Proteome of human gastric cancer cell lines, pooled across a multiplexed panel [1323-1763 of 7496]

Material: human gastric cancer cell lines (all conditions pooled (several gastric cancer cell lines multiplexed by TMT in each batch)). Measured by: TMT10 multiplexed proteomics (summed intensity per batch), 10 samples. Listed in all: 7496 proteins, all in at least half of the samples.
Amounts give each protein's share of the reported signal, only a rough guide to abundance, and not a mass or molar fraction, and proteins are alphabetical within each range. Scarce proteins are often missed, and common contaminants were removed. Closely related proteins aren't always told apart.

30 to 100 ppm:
Gene,Protein
ABCF2,ATP-binding cassette sub-family F member 2
ABHD11,sn-1-specific diacylglycerol lipase ABHD11
ACACA,Acetyl-CoA carboxylase 1
ACBD3,Golgi resident protein GCP60
ACO1,Cytoplasmic aconitate hydratase
ACOT9,"Acyl-coenzyme A thioesterase 9, mitochondrial"
ACP1,Low molecular weight phosphotyrosine protein phosphatase
ACSL1,Long-chain-fatty-acid--CoA ligase 1
ACSL4,Long-chain-fatty-acid--CoA ligase 4
ACTR1A,Alpha-centractin
ADAM9,Disintegrin and metalloproteinase domain-containing protein 9
ADD3,Gamma-adducin
ADIRF,Adipogenesis regulatory factor
ADK,Adenosine kinase
ADNP,Activity-dependent neuroprotector homeobox protein
ADRM1,Proteasomal ubiquitin receptor ADRM1
ADSS2,Adenylosuccinate synthetase isozyme 2
AFDN,Afadin
AGK,"Acylglycerol kinase, mitochondrial"
AGR3,Anterior gradient protein 3
AHCTF1,Protein ELYS
AIP,AH receptor-interacting protein
AKR7A2,Aflatoxin B1 aldehyde reductase member 2
ALDH1A3,Retinaldehyde dehydrogenase 3
ALDH1B1,"Aldehyde dehydrogenase X, mitochondrial"
ALDH4A1,"Delta-1-pyrroline-5-carboxylate dehydrogenase, mitochondrial"
ALDH6A1,"Methylmalonate-semialdehyde/malonate-semialdehyde dehydrogenase [acylating], mitochondrial"
ANLN,Anillin
ANXA10,Annexin A10
AP3B1,AP-3 complex subunit beta-1
AP3D1,AP-3 complex subunit delta-1
ARF6,ADP-ribosylation factor 6
ARL8A,ADP-ribosylation factor-like protein 8A
ARPC5L,Actin-related protein 2/3 complex subunit 5-like protein
ASAH1,Acid ceramidase
ASL,Argininosuccinate lyase
ATAD1,Outer mitochondrial transmembrane helix translocase
ATP5F1E,"ATP synthase F(1) complex subunit epsilon, mitochondrial"
ATP5ME,"ATP synthase F(0) complex subunit e, mitochondrial"
ATP5MK,"ATP synthase F(0) complex subunit k, mitochondrial"
ATP6V0D1,V-type proton ATPase subunit d 1
ATP6V1E1,V-type proton ATPase subunit E 1
B2M,Beta-2-microglobulin
BAIAP2L1,BAR/IMD domain-containing adapter protein 2-like 1
BAZ2B,Bromodomain adjacent to zinc finger domain protein 2B
BCAS2,Pre-mRNA-splicing factor SPF27
BLMH,Bleomycin hydrolase
BPNT1,"3'(2'),5'-bisphosphate nucleotidase 1"
BRD4,Bromodomain-containing protein 4
BTF3L4,Transcription factor BTF3 homolog 4
BYSL,Bystin
CAB39,Calcium-binding protein 39
CALD1,Caldesmon
CAMK2D,Calcium/calmodulin-dependent protein kinase type II subunit delta
CASK,Peripheral plasma membrane protein CASK
CBX1,Chromobox protein homolog 1
CCDC124,Coiled-coil domain-containing protein 124
CCDC6,Coiled-coil domain-containing protein 6
CCDC86,Coiled-coil domain-containing protein 86
CD151,CD151 antigen
CDK11B,Cyclin-dependent kinase 11B
CDK12,Cyclin-dependent kinase 12
CDK5RAP3,CDK5 regulatory subunit-associated protein 3
CDK7,Cyclin-dependent kinase 7
CELF1,CUGBP Elav-like family member 1
CGN,Cingulin
CHMP2A,Charged multivesicular body protein 2a
CHTOP,Chromatin target of PRMT1 protein
CIAPIN1,Anamorsin
CIRBP,Cold-inducible RNA-binding protein
CLIP1,CAP-Gly domain-containing linker protein 1
CLPB,Mitochondrial disaggregase
CLPTM1,Putative lipid scramblase CLPTM1
CLPX,"ATP-dependent clpX-like chaperone, mitochondrial"
CNN2,Calponin-2
CNN3,Calponin-3
COPE,Coatomer subunit epsilon
COPS2,COP9 signalosome complex subunit 2
COPS4,COP9 signalosome complex subunit 4
COX17,Cytochrome c oxidase copper chaperone
COX7C,"Cytochrome c oxidase subunit 7C, mitochondrial"
CPD,Carboxypeptidase D
CPOX,"Oxygen-dependent coproporphyrinogen-III oxidase, mitochondrial"
CPSF1,Cleavage and polyadenylation specificity factor subunit 1
CPSF7,Cleavage and polyadenylation specificity factor subunit 7
CSNK1A1/CSNK1A1L,Casein kinase I isoform alpha
CSNK2A2,Casein kinase II subunit alpha'
CSNK2B,Casein kinase II subunit beta
CSTF2T,Cleavage stimulation factor subunit 2 tau variant
CSTF3,Cleavage stimulation factor subunit 3
CTBP2,C-terminal-binding protein 2
CTNNBL1,Beta-catenin-like protein 1
CUL3,Cullin-3
CUL4A,Cullin-4A
CYB5A,Cytochrome b5
CYP51A1,Lanosterol 14-alpha demethylase
CYRIB,CYFIP-related Rac1 interactor B
DAG1,Dystroglycan 1
DAP3,Small ribosomal subunit protein mS29
DCPS,m7GpppX diphosphatase
DCTN1,Dynactin subunit 1
DDAH2,Putative hydrolase DDAH2
DDT/DDTL,D-dopachrome decarboxylase
DDX10,Probable ATP-dependent RNA helicase DDX10
DDX19A,ATP-dependent RNA helicase DDX19A
DDX47,Probable ATP-dependent RNA helicase DDX47
DENND1A,DENN domain-containing protein 1A
DIDO1,Death-inducer obliterator 1
DIS3,Exosome complex exonuclease RRP44
DLG1,Disks large homolog 1
DNAJA3,"DnaJ homolog subfamily A member 3, mitochondrial"
DNAJC13,DnaJ homolog subfamily C member 13
DNAJC3,DnaJ homolog subfamily C member 3
DNAJC9,DnaJ homolog subfamily C member 9
DNTTIP2,Deoxynucleotidyltransferase terminal-interacting protein 2
DRG1,Developmentally-regulated GTP-binding protein 1
DST,Dystonin
DTYMK,Thymidylate kinase
DYNC1I2,Cytoplasmic dynein 1 intermediate chain 2
DYNC1LI1,Cytoplasmic dynein 1 light intermediate chain 1
ECPAS,Proteasome adapter and scaffold protein ECM29
EEF1A2,Elongation factor 1-alpha 2
EEF1E1,Eukaryotic translation elongation factor 1 epsilon-1
EHD4,EH domain-containing protein 4
EIF2AK2,"Interferon-induced, double-stranded RNA-activated protein kinase"
EIF3M,Eukaryotic translation initiation factor 3 subunit M
EIF4A2,Eukaryotic initiation factor 4A-II
EIF4E,Eukaryotic translation initiation factor 4E
ELOC,Elongin-C
EPS8,Epidermal growth factor receptor kinase substrate 8
ERAP1,Endoplasmic reticulum aminopeptidase 1
ERMP1,Endoplasmic reticulum metallopeptidase 1
F11R,Junctional adhesion molecule A
F3,Tissue factor
FAHD1,"Oxaloacetate tautomerase FAHD1, mitochondrial"
FAM136A,Protein FAM136A
FAM162A,Protein FAM162A
FAM98B,Protein FAM98B
FDPS,Farnesyl pyrophosphate synthase
FIP1L1,Pre-mRNA 3'-end-processing factor FIP1
FKBP1A,Peptidyl-prolyl cis-trans isomerase FKBP1A
FKBP2,Peptidyl-prolyl cis-trans isomerase FKBP2
FKBP8,Peptidyl-prolyl cis-trans isomerase FKBP8
FLNC,Filamin-C
FLOT2,Flotillin-2
FZD8,Frizzled-8
GALNT3,Polypeptide N-acetylgalactosaminyltransferase 3
GAR1,H/ACA ribonucleoprotein complex subunit 1
GBA1,Lysosomal acid glucosylceramidase
GCLC,Glutamate--cysteine ligase catalytic subunit
GEMIN5,Gem-associated protein 5
GET3,ATPase GET3
GFUS,GDP-L-fucose synthase
GGCT,Gamma-glutamylcyclotransferase
GGH,Gamma-glutamyl hydrolase
GNAI3,Guanine nucleotide-binding protein G(i) subunit alpha-3
GNB1,Guanine nucleotide-binding protein G(I)/G(S)/G(T) subunit beta-1
GNG12,Guanine nucleotide-binding protein G(I)/G(S)/G(O) subunit gamma-12
GNG5,Guanine nucleotide-binding protein G(I)/G(S)/G(O) subunit gamma-5
GNS,N-acetylglucosamine-6-sulfatase
GOLGA2,Golgin subfamily A member 2
GOLIM4,Golgi integral membrane protein 4
GOLM1,Golgi membrane protein 1
GRWD1,Glutamate-rich WD repeat-containing protein 1
GSTM3,Glutathione S-transferase Mu 3
GTF2F2,General transcription factor IIF subunit 2
GTF3C1,General transcription factor 3C polypeptide 1
HAT1,Histone acetyltransferase type B catalytic subunit
HCCS,Holocytochrome c-type synthase
HDAC2,Histone deacetylase 2
HDHD5,Haloacid dehalogenase-like hydrolase domain-containing 5
HEXA,Beta-hexosaminidase subunit alpha
HGS,Hepatocyte growth factor-regulated tyrosine kinase substrate
HINT2,Adenosine 5'-monophosphoramidase HINT2
HMGN1,Non-histone chromosomal protein HMG-14
HNRNPH2,Heterogeneous nuclear ribonucleoprotein H2
HSD17B11,Estradiol 17-beta-dehydrogenase 11
HSPA4L,Heat shock 70 kDa protein 4L
HTATIP2,Protein HTATIP2
HTATSF1,17S U2 SnRNP complex component HTATSF1
IGF2BP2,Insulin-like growth factor 2 mRNA-binding protein 2
IK,Protein Red
ILVBL,2-hydroxyacyl-CoA lyase 2
IPO9,Importin-9
IRF2BP2,Interferon regulatory factor 2-binding protein 2
ITGAV,Integrin alpha-V
JPT2,Jupiter microtubule associated homolog 2
KDELR2/KDELR1,ER lumen protein-retaining receptor 2
KDM1A,Lysine-specific histone demethylase 1A
KIF4A,Chromosome-associated kinesin KIF4A
KLC1,Kinesin light chain 1
KPNA3,Importin subunit alpha-4
KPNA4,Importin subunit alpha-3
KPNA6,Importin subunit alpha-7
KRR1,KRR1 small subunit processome component homolog
L1RE1,LINE-1 retrotransposable element ORF1 protein
LACTB2,Endoribonuclease LACTB2
LAMB1,Laminin subunit beta-1
LCN2,Neutrophil gelatinase-associated lipocalin
LEMD2,LEM domain-containing protein 2
LIN7C,Protein lin-7 homolog C
LRBA,Lipopolysaccharide-responsive and beige-like anchor protein
LRRFIP1,Leucine-rich repeat flightless-interacting protein 1
LSM6,U6 snRNA-associated Sm-like protein LSm6
LSM8,U6 snRNA-associated Sm-like protein LSm8
LUC7L3,Luc7-like protein 3
LYPLA1,Acyl-protein thioesterase 1
LYPLA2,Acyl-protein thioesterase 2
M6PR,Cation-dependent mannose-6-phosphate receptor
MAGT1,Dolichyl-diphosphooligosaccharide--protein glycosyltransferase subunit MAGT1
MAIP1,"m-AAA protease-interacting protein 1, mitochondrial"
MAOA,Amine oxidase [flavin-containing] A
MAOB,Amine oxidase [flavin-containing] B
MAP1B,Microtubule-associated protein 1B
MAT2B,Methionine adenosyltransferase 2 subunit beta
MAVS,Mitochondrial antiviral-signaling protein
MBNL1,Muscleblind-like protein 1
MBOAT7,Membrane-bound acylglycerophosphatidylinositol O-acyltransferase MBOAT7
MCU,"Calcium uniporter protein, mitochondrial"
MDC1,Mediator of DNA damage checkpoint protein 1
MDN1,Midasin
MESD,LRP chaperone MESD
METAP1,Methionine aminopeptidase 1
MOV10,Helicase MOV-10
MPHOSPH10,U3 small nucleolar ribonucleoprotein protein MPP10
MPST,3-mercaptopyruvate sulfurtransferase
MRPL1,Large ribosomal subunit protein uL1m
MRPL37,Large ribosomal subunit protein mL37
MRPL38,Large ribosomal subunit protein mL38
MRPL45,Large ribosomal subunit protein mL45
MRPS22,Small ribosomal subunit protein mS22
MRPS23,Small ribosomal subunit protein mS23
MRPS34,Small ribosomal subunit protein mS34
MRPS5,Small ribosomal subunit protein uS5m
MRPS7,Small ribosomal subunit protein uS7m
MT2A,Metallothionein-2
MTHFD1L,"Monofunctional C1-tetrahydrofolate synthase, mitochondrial"
MUC1,Mucin-1
MYDGF,Myeloid-derived growth factor
MYH10,Myosin-10
MYO18A,Unconventional myosin-XVIIIa
NCAPD2,Condensin complex subunit 1
NDRG1,Protein NDRG1
NDUFA10,"NADH dehydrogenase [ubiquinone] 1 alpha subcomplex subunit 10, mitochondrial"
NDUFA5,NADH dehydrogenase [ubiquinone] 1 alpha subcomplex subunit 5
NDUFA8,NADH dehydrogenase [ubiquinone] 1 alpha subcomplex subunit 8
NDUFAF1,"Complex I intermediate-associated protein 30, mitochondrial"
NDUFAF2,NADH dehydrogenase [ubiquinone] 1 alpha subcomplex assembly factor 2
NDUFB11,"NADH dehydrogenase [ubiquinone] 1 beta subcomplex subunit 11, mitochondrial"
NDUFC2/NDUFC2-KCTD14,NADH dehydrogenase [ubiquinone] 1 subunit C2
NDUFV2,"NADH dehydrogenase [ubiquinone] flavoprotein 2, mitochondrial"
NHP2,H/ACA ribonucleoprotein complex subunit 2
NIPSNAP2,Protein NipSnap homolog 2
NKRF,NF-kappa-B-repressing factor
NLN,"Neurolysin, mitochondrial"
NOC3L,Nucleolar complex protein 3 homolog
NOL11,Nucleolar protein 11
NOP14,Nucleolar protein 14
NOP16,Nucleolar protein 16
NT5C3A,Cytosolic 5'-nucleotidase 3A
NT5E,5'-nucleotidase
NUCB2,Nucleobindin-2
NUCKS1,Nuclear ubiquitous casein and cyclin-dependent kinase substrate 1
NUDT5,ADP-sugar pyrophosphatase
NUFIP2,FMR1-interacting protein NUFIP2
NUP107,Nuclear pore complex protein Nup107
NUP160,Nuclear pore complex protein Nup160
NUP62,Nuclear pore glycoprotein p62
NUTF2,Nuclear transport factor 2
OGT,UDP-N-acetylglucosamine--peptide N-acetylglucosaminyltransferase 110 kDa subunit
OXA1L,Mitochondrial inner membrane protein OXA1L
OXSR1,Serine/threonine-protein kinase OSR1
PABPN1,Polyadenylate-binding protein 2
PACSIN2,Protein kinase C and casein kinase substrate in neurons protein 2
PAFAH1B1,Platelet-activating factor acetylhydrolase IB subunit beta
PC,"Pyruvate carboxylase, mitochondrial"
PCBD1,Pterin-4-alpha-carbinolamine dehydratase
PCNP,PEST proteolytic signal-containing nuclear protein
PDCD6,Programmed cell death protein 6
PDHX,"Pyruvate dehydrogenase protein X component, mitochondrial"
PDLIM7,PDZ and LIM domain protein 7
PDS5B,Sister chromatid cohesion protein PDS5 homolog B
PDXDC1,Pyridoxal-dependent decarboxylase domain-containing protein 1
PELP1,"Proline-, glutamic acid- and leucine-rich protein 1"
PFDN2,Prefoldin subunit 2
PFDN5,Prefoldin subunit 5
PFDN6,Prefoldin subunit 6
PGLS,6-phosphogluconolactonase
PGM2,Phosphopentomutase
PLCB3,"1-phosphatidylinositol 4,5-bisphosphate phosphodiesterase beta-3"
PLOD1,"Procollagen-lysine,2-oxoglutarate 5-dioxygenase 1"
PLOD2,"Procollagen-lysine,2-oxoglutarate 5-dioxygenase 2"
PLOD3,Multifunctional procollagen lysine hydroxylase and glycosyltransferase LH3
PLRG1,Pleiotropic regulator 1
PLXNB2,Plexin-B2
POFUT1,GDP-fucose protein O-fucosyltransferase 1
POLDIP3,Polymerase delta-interacting protein 3
POLR1A,DNA-directed RNA polymerase I subunit RPA1
PON2,Serum paraoxonase/arylesterase 2
POP1,Ribonucleases P/MRP protein subunit POP1
PPID,Peptidyl-prolyl cis-trans isomerase D
PPIG,Peptidyl-prolyl cis-trans isomerase G
PPIL1,Peptidyl-prolyl cis-trans isomerase-like 1
PPME1,Protein phosphatase methylesterase 1
PPP1CB,Serine/threonine-protein phosphatase PP1-beta catalytic subunit
PPP1R12A,Protein phosphatase 1 regulatory subunit 12A
PPP5C,Serine/threonine-protein phosphatase 5
PRKAR1A,cAMP-dependent protein kinase type I-alpha regulatory subunit
PRKAR2A,cAMP-dependent protein kinase type II-alpha regulatory subunit
PRP4K,Serine/threonine-protein kinase PRP4 homolog
PRPF31,U4/U6 small nuclear ribonucleoprotein Prp31
PRPF4,U4/U6 small nuclear ribonucleoprotein Prp4
PRRC2A,Protein PRRC2A
PSMD14,26S proteasome non-ATPase regulatory subunit 14
PSMD5,26S proteasome non-ATPase regulatory subunit 5
PSMD9,26S proteasome non-ATPase regulatory subunit 9
PTCD3,Small ribosomal subunit protein mS39
PTGES,Prostaglandin E synthase
PTPRF,Receptor-type tyrosine-protein phosphatase F
PXN,Paxillin
PYCR2,Pyrroline-5-carboxylate reductase 2
RAB11FIP1,Rab11 family-interacting protein 1
RAB18,Ras-related protein Rab-18
RAB35,Ras-related protein Rab-35
RAB8A,Ras-related protein Rab-8A
RAD21,Double-strand-break repair protein rad21 homolog
RALA,Ras-related protein Ral-A
RALB,Ras-related protein Ral-B
RBM12,RNA-binding protein 12
RBM17,Splicing factor 45
RBM26,RNA-binding protein 26
REEP5,Receptor expression-enhancing protein 5
RFC4,Replication factor C subunit 4
RNF121/RNF175,E3 ubiquitin ligase RNF121
RNF130,E3 ubiquitin-protein ligase RNF130
RNPS1,RNA-binding protein with serine-rich domain 1
RO60,RNA-binding protein RO60
ROCK2,Rho-associated protein kinase 2
RPS6KA3,Ribosomal protein S6 kinase alpha-3
RRP1,Ribosomal RNA processing protein 1 homolog A
RRP9,U3 small nucleolar RNA-interacting protein 2
SAFB2,Scaffold attachment factor B2
SAR1A,Small COPII coat GTPase SAR1A
SCAMP2,Secretory carrier-associated membrane protein 2
SCARB2,Lysosome membrane protein 2
SDF4,45 kDa calcium-binding protein
SEC11A,Signal peptidase complex catalytic subunit SEC11A
SEC13,Protein SEC13 homolog
SEC16A,Protein transport protein Sec16A
SEC23A,Protein transport protein Sec23A
SF3A2,Splicing factor 3A subunit 2
SF3B6,Splicing factor 3B subunit 6
SGPL1,Sphingosine-1-phosphate lyase 1
SH3GL1,Endophilin-A2
SIN3A,Paired amphipathic helix protein Sin3a
SLC16A1,Monocarboxylate transporter 1
SLC16A3,Monocarboxylate transporter 4
SMAP,Small acidic protein
SMARCD2,SWI/SNF-related matrix-associated actin-dependent regulator of chromatin subfamily D member 2
SMC4,Structural maintenance of chromosomes protein 4
SMS,Spermine synthase
SNRPC,U1 small nuclear ribonucleoprotein C
SNRPE,Small nuclear ribonucleoprotein E
SNX2,Sorting nexin-2
SNX6,Sorting nexin-6
SPAG9,C-Jun-amino-terminal kinase-interacting protein 4
SPATS2L,SPATS2-like protein
SPCS3,Signal peptidase complex subunit 3
SPINT1,Kunitz-type protease inhibitor 1
SPR,Sepiapterin reductase
SPTBN2,"Spectrin beta chain, non-erythrocytic 2"
SRM,Spermidine synthase
SRPK1,SRSF protein kinase 1
SRRM1,Serine/arginine repetitive matrix protein 1
SRSF10,Serine/arginine-rich splicing factor 10
SSR3,Translocon-associated protein subunit gamma
STAG2,Cohesin subunit SA-2
STK24,Serine/threonine-protein kinase 24
STOM,Stomatin
STX7,Syntaxin-7
SUMO1,Small ubiquitin-related modifier 1
SUN1,SUN domain-containing protein 1
SURF6,Surfeit locus protein 6
SYAP1,Synapse-associated protein 1
SYMPK,Symplekin
TACSTD2,Tumor-associated calcium signal transducer 2
TAX1BP1,Tax1-binding protein 1
TBL2,Transducin beta-like protein 2
TBL3,Transducin beta-like protein 3
TCEA1,Transcription elongation factor A protein 1
TFG,Protein TFG
THEM6,Protein THEM6
THOP1,Thimet oligopeptidase
TIMM9,Mitochondrial import inner membrane translocase subunit Tim9
TLN2,Talin-2
TMED4,Transmembrane emp24 domain-containing protein 4
TMED7,Transmembrane emp24 domain-containing protein 7
TMEM165,Putative divalent cation/proton antiporter TMEM165
TMEM214,Transmembrane protein 214
TMEM33,Transmembrane protein 33
TMX3,Protein disulfide-isomerase TMX3
TOMM22,Mitochondrial import receptor subunit TOM22 homolog
TOMM34,Mitochondrial import receptor subunit TOM34
TOMM5,Mitochondrial import receptor subunit TOM5 homolog
TPPP3,Tubulin polymerization-promoting protein family member 3
TRA2A,Transformer-2 protein homolog alpha
TRIP12,E3 ubiquitin-protein ligase TRIP12
TRNT1,"CCA tRNA nucleotidyltransferase 1, mitochondrial"
TTLL12,Tubulin--tyrosine ligase-like protein 12
TXLNA,Alpha-taxilin
TXNDC17,Thioredoxin domain-containing protein 17
TXNL1,Thioredoxin-like protein 1
UBA6,Ubiquitin-like modifier-activating enzyme 6
UBE2D3,Ubiquitin-conjugating enzyme E2 D3
UBE2K,Ubiquitin-conjugating enzyme E2 K
UFD1,Ubiquitin recognition factor in ER-associated degradation protein 1
UFM1,Ubiquitin-fold modifier 1
UNC45A,Protein unc-45 homolog A
UQCRH/UQCRHL,"Cytochrome b-c1 complex subunit 6, mitochondrial"
USP10,Ubiquitin carboxyl-terminal hydrolase 10
USP9X,Ubiquitin carboxyl-terminal hydrolase 9X
UTP14A,U3 small nucleolar RNA-associated protein 14 homolog A
UTP15,U3 small nucleolar RNA-associated protein 15 homolog
UTP18,U3 small nucleolar RNA-associated protein 18 homolog
UTRN,Utrophin
VPS26A,Vacuolar protein sorting-associated protein 26A
WDR12,Ribosome biogenesis protein WDR12
WDR3,WD repeat-containing protein 3
WDR36,WD repeat-containing protein 36
WDR43,WD repeat-containing protein 43
XPO5,Exportin-5
XPO7,Exportin-7
YBX3,Y-box-binding protein 3
ZC3H14,Zinc finger CCCH domain-containing protein 14
ZC3H18,Zinc finger CCCH domain-containing protein 18
ZNF185,Zinc finger protein 185
ZNF326,DBIRD complex subunit ZNF326
ZNF638,Zinc finger protein 638
ZRANB2,Zinc finger Ran-binding domain-containing protein 2
ZRSR2/ZRSR2P1,U2 small nuclear ribonucleoprotein auxiliary factor 35 kDa subunit-related protein 2
ZYX,Zyxin